VPS13A (Vacuolar protein sorting 13 homolog A) in Bos taurus

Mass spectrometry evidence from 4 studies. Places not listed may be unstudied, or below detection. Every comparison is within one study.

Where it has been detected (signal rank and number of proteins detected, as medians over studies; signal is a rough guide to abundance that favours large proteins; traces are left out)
kidney: no. 1600 of 5200 (1 study)
sperm: no. 1200 of 2500 (1 study)
arcuate nucleus: no. 2900 of 4300 (1 study)
myoblasts: no. 3200 of 4800 (1 study)